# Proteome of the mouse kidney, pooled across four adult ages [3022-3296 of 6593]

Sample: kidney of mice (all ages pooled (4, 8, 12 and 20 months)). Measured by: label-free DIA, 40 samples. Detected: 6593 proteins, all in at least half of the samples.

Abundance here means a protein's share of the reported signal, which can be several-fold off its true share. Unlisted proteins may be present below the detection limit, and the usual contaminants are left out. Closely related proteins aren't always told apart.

Pdp2 ([Pyruvate dehydrogenase [acetyl-transferring]]-phosphatase 2, mitochondrial): 20 ppm; Arhgap17 (Rho GTPase-activating protein 17): 20 ppm; Pank1 (Pantothenate kinase 1): 20 ppm; Map3k5 (Mitogen-activated protein kinase kinase kinase 5): 20 ppm; Pex3 (Peroxisomal biogenesis factor 3): 20 ppm; Timm10b (Mitochondrial import inner membrane translocase subunit Tim10 B): 20 ppm; Cert1 (Ceramide transfer protein): 20 ppm; Prpf40a (Pre-mRNA-processing factor 40 homolog A): 20 ppm; Chordc1 (Cysteine and histidine-rich domain-containing protein 1): 20 ppm; Smdt1 (Essential MCU regulator, mitochondrial): 20 ppm; Lyrm2 (LYR motif-containing protein 2): 20 ppm; Tspan14 (Tetraspanin-14): 20 ppm; Usp16 (Ubiquitin carboxyl-terminal hydrolase 16): 20 ppm.
Enpp1 (Ectonucleotide pyrophosphatase/phosphodiesterase family member 1): 20 ppm; Snrpc (U1 small nuclear ribonucleoprotein C): 20 ppm; Jagn1 (Protein jagunal homolog 1): 20 ppm; Prps1l1 (Ribose-phosphate diphosphokinase): 20 ppm; Tspan4 (Tetraspanin-4): 20 ppm, seen in 39 of 40; Flii (Protein flightless-1 homolog): 20 ppm; Fam98c (Family with sequence similarity 98, member C): 20 ppm; Mrps18b (Small ribosomal subunit protein mS40): 20 ppm; Supv3l1 (ATP-dependent RNA helicase SUPV3L1, mitochondrial): 20 ppm; Mrps24 (Small ribosomal subunit protein uS3m): 20 ppm; Rabgap1 (Rab GTPase-activating protein 1): 20 ppm; Gatd1 (Glutamine amidotransferase-like class 1 domain-containing protein 1): 20 ppm; Mydgf (Myeloid-derived growth factor): 20 ppm.
Ubr4 (E3 ubiquitin-protein ligase UBR4): 20 ppm; L1cam (Neural cell adhesion molecule L1): 20 ppm; Card19 (Caspase recruitment domain-containing protein 19): 20 ppm; Mapkapk2 (MAP kinase-activated protein kinase 2): 20 ppm; Pak1 (Serine/threonine-protein kinase PAK 1): 20 ppm; Plekhf1 (Pleckstrin homology domain-containing family F member 1): 20 ppm, seen in 35 of 40; Ctss (Cathepsin S): 20 ppm; Wdr13 (WD repeat-containing protein 13): 20 ppm; Slc19a3 (Thiamine transporter 2): 20 ppm; Trpv4 (Transient receptor potential cation channel subfamily V member 4): 20 ppm; Trnt1 (CCA tRNA nucleotidyltransferase 1, mitochondrial): 20 ppm; Hmox2 (Heme oxygenase 2): 20 ppm; Entpd1 (Ectonucleoside triphosphate diphosphohydrolase 1): 20 ppm.
Twf2 (Twinfilin-2): 20 ppm; Rasa2 (Ras GTPase-activating protein 2): 20 ppm; Brcc3 (Lys-63-specific deubiquitinase BRCC36): 20 ppm; Nhlrc2 (NHL repeat-containing protein 2): 20 ppm; Vma21 (Vacuolar ATPase assembly integral membrane protein Vma21): 20 ppm; Anp32e (Acidic leucine-rich nuclear phosphoprotein 32 family member E): 20 ppm; Mrps30 (Large ribosomal subunit protein mL65): 20 ppm; Dusp23 (Dual specificity protein phosphatase 23): 19 ppm; Qrsl1 (Glutamyl-tRNA(Gln) amidotransferase subunit A, mitochondrial): 19 ppm; Exosc6 (Exosome complex component MTR3): 19 ppm; Tbc1d15 (TBC1 domain family member 15): 19 ppm; Cmtm6 (CKLF-like MARVEL transmembrane domain-containing protein 6): 19 ppm; Agfg2 (Arf-GAP domain and FG repeat-containing protein 2): 19 ppm.
Uqcc3 (Ubiquinol-cytochrome-c reductase complex assembly factor 3): 19 ppm; Tnpo3 (Transportin-3): 19 ppm; Bag6 (Large proline-rich protein BAG6): 19 ppm; Trappc6b (Trafficking protein particle complex subunit 6B): 19 ppm; Exoc3l2 (Exocyst complex component 3-like 2): 19 ppm; Ufsp2 (Ufm1-specific protease 2): 19 ppm; Slc29a3 (Equilibrative nucleoside transporter 3): 19 ppm; Sec24b (Sec24-related gene family, member B (S. cerevisiae)): 19 ppm; Casp3 (Caspase-3): 19 ppm; Mark2 (Serine/threonine-protein kinase MARK2): 19 ppm; Dmd (Dystrophin): 19 ppm; Gak (Cyclin-G-associated kinase): 19 ppm; Trappc1 (Trafficking protein particle complex subunit 1): 19 ppm.
Dync1li2 (Cytoplasmic dynein 1 light intermediate chain 2): 19 ppm; Igf1r (Insulin-like growth factor 1 receptor): 19 ppm; Adgrg1 (Adhesion G-protein coupled receptor G1): 19 ppm; Enpp6 (Glycerophosphocholine cholinephosphodiesterase ENPP6): 19 ppm; Washc5 (WASH complex subunit 5): 19 ppm; Agfg1 (Arf-GAP domain and FG repeat-containing protein 1): 19 ppm; Vps4a (Vacuolar protein sorting-associated protein 4A): 19 ppm; Clcnka (Chloride channel protein ClC-Ka): 19 ppm; Sncg (Gamma-synuclein): 19 ppm; Rigi (Antiviral innate immune response receptor RIG-I): 19 ppm; Supt6h (Transcription elongation factor SPT6): 19 ppm; Tspan31 (Tetraspanin-31): 19 ppm; Marcksl1 (MARCKS-related protein): 19 ppm.
Sgpl1 (Sphingosine-1-phosphate lyase 1): 19 ppm; Mcam (Cell surface glycoprotein MUC18): 19 ppm; Prkab1 (5'-AMP-activated protein kinase subunit beta-1): 19 ppm; Tollip (Toll-interacting protein): 19 ppm; Gng2 (Guanine nucleotide-binding protein G(I)/G(S)/G(O) subunit gamma-2): 19 ppm; Zranb2 (Zinc finger Ran-binding domain-containing protein 2): 19 ppm; Brk1 (Protein BRICK1): 19 ppm; Cyrib (CYFIP-related Rac1 interactor B): 19 ppm; Rprd1b (Regulation of nuclear pre-mRNA domain-containing protein 1B): 19 ppm; Tmem176a (Transmembrane protein 176A): 19 ppm; Sart3 (Spliceosome associated factor 3, U4/U6 recycling protein): 19 ppm; Irf3 (Interferon regulatory factor 3): 19 ppm; Aebp1 (Adipocyte enhancer-binding protein 1): 19 ppm.
Prpf31 (U4/U6 small nuclear ribonucleoprotein Prp31): 19 ppm; Ndrg3 (Protein NDRG3): 19 ppm; Ssrp1 (FACT complex subunit SSRP1): 19 ppm; Insr (Insulin receptor): 19 ppm; Clcn3 (H(+)/Cl(-) exchange transporter 3): 19 ppm; Sec14l3 (SEC14-like 3 (S. cerevisiae)): 19 ppm, seen in 33 of 40; Pex6 (Peroxisomal ATPase PEX6): 19 ppm; Slc44a3 (Choline transporter-like protein 3): 19 ppm; Pex1 (Peroxisomal ATPase PEX1): 19 ppm; Dpy30 (Protein dpy-30 homolog): 19 ppm; Adck5 (Uncharacterized aarF domain-containing protein kinase 5): 19 ppm; Thumpd1 (THUMP domain-containing protein 1): 19 ppm; Map1s (Microtubule-associated protein 1S): 19 ppm.
Esam (Endothelial cell-selective adhesion molecule): 19 ppm; Pef1 (Peflin): 19 ppm; Fastkd2 (FAST kinase domain-containing protein 2, mitochondrial): 19 ppm; Pml (Protein PML): 19 ppm; Slc12a6 (Solute carrier family 12 member 6): 19 ppm; Rcn3 (Reticulocalbin-3): 19 ppm; Hsd3b1 (3 beta-hydroxysteroid dehydrogenase/Delta 5-->4-isomerase type 1): 19 ppm; Bcl2l1 (Bcl-2-like protein 1): 19 ppm; Exoc3 (Exocyst complex component 3): 19 ppm; Slc22a22 (Solute carrier family 22 member 22): 19 ppm; Cetn2 (Centrin-2): 19 ppm; 1700037H04Rik (RIKEN cDNA 1700037H04 gene): 19 ppm; Lca5 (Lebercilin): 19 ppm.
Nudt6 (Nucleoside diphosphate-linked moiety X motif 6): 19 ppm; Ctps1 (CTP synthase 1): 19 ppm; Rp2 (Protein XRP2): 19 ppm; Srrm2 (Serine/arginine repetitive matrix protein 2): 19 ppm; F2 (Prothrombin): 19 ppm; Slc12a9 (Solute carrier family 12 member 9): 19 ppm; Nmral1 (NmrA-like family domain-containing protein 1): 18 ppm; Hnrnpdl (Heterogeneous nuclear ribonucleoprotein D-like): 18 ppm; Ei24 (Etoposide-induced protein 2.4): 18 ppm; Tbcel (Tubulin-specific chaperone cofactor E-like protein): 18 ppm; Septin5 (Septin-5): 18 ppm; Fbxo6 (F-box only protein 6): 18 ppm; Tmed5 (Transmembrane emp24 domain-containing protein 5): 18 ppm.
Spp2 (Secreted phosphoprotein 24): 18 ppm; Itfg2 (KICSTOR complex protein ITFG2): 18 ppm; Dnm3 (Dynamin-3): 18 ppm; Hip1r (Huntingtin-interacting protein 1-related protein): 18 ppm; Plcb3 (1-phosphatidylinositol 4,5-bisphosphate phosphodiesterase beta-3): 18 ppm; Cnot1 (CCR4-NOT transcription complex subunit 1): 18 ppm; Wars2 (Tryptophan--tRNA ligase, mitochondrial): 18 ppm; Lzic (Protein LZIC): 18 ppm; Pfdn6 (Prefoldin subunit 6): 18 ppm; Mapre3 (Microtubule-associated protein RP/EB family member 3): 18 ppm; Clasp2 (CLIP-associating protein 2): 18 ppm; Tefm (Transcription elongation factor, mitochondrial): 18 ppm; Fdx2 (Ferredoxin-2, mitochondrial): 18 ppm.
Syngr1 (Synaptogyrin-1): 18 ppm; Tnxb (Tenascin XB): 18 ppm; Lancl2 (LanC-like protein 2): 18 ppm; Chmp6 (Charged multivesicular body protein 6): 18 ppm; Ttc7a (Tetratricopeptide repeat protein 7A): 18 ppm; Mrpl49 (Large ribosomal subunit protein mL49): 18 ppm; Ogfod3 (2-oxoglutarate and iron-dependent oxygenase domain-containing protein 3): 18 ppm; Ckap4 (Cytoskeleton-associated protein 4): 18 ppm; Apoc3 (Apolipoprotein C-III): 18 ppm; Paqr9 (Membrane progesterone receptor epsilon): 18 ppm; Acbd3 (Golgi resident protein GCP60): 18 ppm; Colgalt1 (Procollagen galactosyltransferase 1): 18 ppm; Myo7a (Unconventional myosin-VIIa): 18 ppm.
Rab27a (Ras-related protein Rab-27A): 18 ppm; Glyr1 (Cytokine-like nuclear factor N-PAC): 18 ppm; Dars2 (Aspartate--tRNA ligase, mitochondrial): 18 ppm; Myadm (Myeloid-associated differentiation marker): 18 ppm; Thtpa (Thiamine-triphosphatase): 18 ppm; Micu1 (Calcium uptake protein 1, mitochondrial): 18 ppm; Rab17 (Ras-related protein Rab-17): 18 ppm; Mtm1 (Myotubularin): 18 ppm; Xpnpep2 (Xaa-Pro aminopeptidase 2): 18 ppm; Mtres1 (Mitochondrial transcription rescue factor 1): 18 ppm; Lonp2 (Lon protease homolog 2, peroxisomal): 18 ppm; Srsf9 (Serine/arginine-rich splicing factor 9): 18 ppm; Mrpl3 (Large ribosomal subunit protein uL3m): 18 ppm.
Deptor (DEP domain-containing mTOR-interacting protein): 18 ppm; Esyt2 (Extended synaptotagmin-2): 18 ppm; Tmem126b (Complex I assembly factor TMEM126B, mitochondrial): 18 ppm; Dtd2 (D-aminoacyl-tRNA deacylase 2): 18 ppm; Usp24 (Ubiquitin carboxyl-terminal hydrolase 24): 18 ppm; Eipr1 (EARP and GARP complex-interacting protein 1): 18 ppm; Trub1 (Pseudouridylate synthase TRUB1): 18 ppm; Rnf114 (E3 ubiquitin-protein ligase RNF114): 18 ppm; Pex5 (Peroxisomal targeting signal 1 receptor): 18 ppm; Prcp (Lysosomal Pro-X carboxypeptidase): 18 ppm; Eppk1 (Epiplakin): 18 ppm; Tor1aip1 (Torsin-1A-interacting protein 1): 18 ppm; Myef2 (Myelin expression factor 2): 18 ppm.
Col4a4 (Collagen alpha-4(IV) chain): 18 ppm, seen in 39 of 40; Trappc5 (Trafficking protein particle complex subunit 5): 18 ppm; Reps1 (RalBP1-associated Eps domain-containing protein 1): 18 ppm; RtcA (RNA 3'-terminal phosphate cyclase): 18 ppm; Pigs (GPI-anchor transamidase component PIGS): 18 ppm; Trip6 (Thyroid receptor-interacting protein 6): 18 ppm; Nup133 (Nuclear pore complex protein Nup133): 18 ppm; Tbcd (Tubulin-specific chaperone D): 18 ppm; Ubl4a (Ubiquitin-like protein 4A): 18 ppm; Scrn3 (Secernin-3): 18 ppm; Uba6 (Ubiquitin-like modifier-activating enzyme 6): 18 ppm; Carmil3 (Capping protein, Arp2/3 and myosin-I linker protein 3): 18 ppm, seen in 39 of 40; Tmem167a (Protein kish-A): 18 ppm.
Numb (Protein numb homolog): 18 ppm; Rnf14 (E3 ubiquitin-protein ligase RNF14): 17 ppm; Acot11 (Acyl-coenzyme A thioesterase 11): 17 ppm; Msi2 (RNA-binding protein Musashi homolog 2): 17 ppm; Fbln5 (Fibulin-5): 17 ppm; Vps28 (Vacuolar protein sorting-associated protein 28 homolog): 17 ppm; Slc34a3 (Sodium-dependent phosphate transport protein 2C): 17 ppm; Arih1 (E3 ubiquitin-protein ligase ARIH1): 17 ppm; Prkra (Interferon-inducible double-stranded RNA-dependent protein kinase activator A): 17 ppm; Slc51b (Organic solute transporter subunit beta): 17 ppm; Lmcd1 (LIM and cysteine-rich domains protein 1): 17 ppm; Acsl4 (Long-chain-fatty-acid--CoA ligase 4): 17 ppm; Arhgef1 (Rho guanine nucleotide exchange factor 1): 17 ppm.
Rhob (Rho-related GTP-binding protein RhoB): 17 ppm; Gsk3a (Glycogen synthase kinase-3 alpha): 17 ppm; Smap2 (Stromal membrane-associated protein 2): 17 ppm; Phactr4 (Phosphatase and actin regulator 4): 17 ppm; Nup205 (Nucleoporin 205): 17 ppm; Uqcc5 (Ubiquinol-cytochrome c reductase complex assembly factor 5): 17 ppm; Ero1a (ERO1-like protein alpha): 17 ppm; Srpra (Signal recognition particle receptor subunit alpha): 17 ppm; Rogdi (Protein rogdi homolog): 17 ppm; Trim2 (Tripartite motif-containing protein 2): 17 ppm; Ndufaf5 (Arginine-hydroxylase NDUFAF5, mitochondrial): 17 ppm; Gbp2 (Guanylate-binding protein 2): 17 ppm; Faf1 (FAS-associated factor 1): 17 ppm.
Sun2 (SUN domain-containing protein 2): 17 ppm; Ppp4c (Serine/threonine-protein phosphatase 4 catalytic subunit): 17 ppm; Sart1 (U4/U6.U5 tri-snRNP-associated protein 1): 17 ppm; Myo1b (Unconventional myosin-Ib): 17 ppm; Kdsr (3-ketodihydrosphingosine reductase): 17 ppm; Csnk2a2 (Casein kinase II subunit alpha'): 17 ppm; Nkiras2 (NF-kappa-B inhibitor-interacting Ras-like protein 2): 17 ppm; Tmem9 (Proton-transporting V-type ATPase complex assembly regulator TMEM9): 17 ppm; Tgoln1 (Trans-Golgi network integral membrane protein 1): 17 ppm; Ddo (D-aspartate oxidase): 17 ppm; Tbc1d9b (TBC1 domain family member 9B): 17 ppm; Timmdc1 (Complex I assembly factor TIMMDC1, mitochondrial): 17 ppm; Phldb2 (Pleckstrin homology-like domain family B member 2): 17 ppm.
Serpinb6b (NK13): 17 ppm; Tcea3 (Transcription elongation factor A protein 3): 17 ppm; Mtor (Serine/threonine-protein kinase mTOR): 17 ppm; Ranbp3 (Ran-binding protein 3): 17 ppm; Sh3gl1 (Endophilin-A2): 17 ppm; Parp1 (Poly [ADP-ribose] polymerase 1): 17 ppm; Rnmt (mRNA cap guanine-N(7) methyltransferase): 17 ppm; Tsg101 (Tumor susceptibility gene 101 protein): 17 ppm; Pex11g (Peroxisomal membrane protein 11C): 17 ppm; Gpam (Glycerol-3-phosphate acyltransferase 1, mitochondrial): 17 ppm; Ddx21 (Nucleolar RNA helicase 2): 17 ppm; Mob4 (MOB-like protein phocein): 17 ppm; Igkv4-70 (Immunoglobulin kappa chain variable 4-70): 17 ppm, seen in 30 of 40.
Fuca2 (Plasma alpha-L-fucosidase): 17 ppm; Etfrf1 (Electron transfer flavoprotein regulatory factor 1): 17 ppm; Srp14 (Signal recognition particle 14 kDa protein): 17 ppm; Col12a1 (Collagen alpha-1(XII) chain): 17 ppm; Mpp7 (MAGUK p55 subfamily member 7): 17 ppm; Eif2b4 (Translation initiation factor eIF2B subunit delta): 17 ppm; Exoc5 (Exocyst complex component 5): 17 ppm; Araf (Serine/threonine-protein kinase A-Raf): 17 ppm; Ccz1 (Vacuolar fusion protein CCZ1 homolog): 17 ppm; Inpp5f (Phosphatidylinositide phosphatase SAC2): 17 ppm; Snx18 (Sorting nexin-18): 17 ppm; Sms (Spermine synthase): 17 ppm; Emd (Emerin): 17 ppm.
Man2c1 (Alpha-mannosidase 2C1): 17 ppm; Aqp11 (Aquaporin-11): 17 ppm; Hmga1 (High mobility group protein HMG-I/HMG-Y): 17 ppm; Hook1 (Protein Hook homolog 1): 17 ppm; Pdp1 ([Pyruvate dehydrogenase [acetyl-transferring]]-phosphatase 1, mitochondrial): 17 ppm; Galnt3 (Polypeptide N-acetylgalactosaminyltransferase 3): 17 ppm; Drg1 (Developmentally-regulated GTP-binding protein 1): 17 ppm; Cyth1 (Cytohesin-1): 17 ppm; Fnbp1l (Formin-binding protein 1-like): 17 ppm; Mtrex (Exosome RNA helicase MTR4): 17 ppm; Frk (Tyrosine-protein kinase FRK): 17 ppm; Polr2h (DNA-directed RNA polymerases I, II, and III subunit RPABC3): 17 ppm; Osbpl3 (Oxysterol-binding protein-related protein 3): 17 ppm.
Ift56 (Intraflagellar transport protein 56): 17 ppm; Ppp1r9b (Neurabin-2): 17 ppm.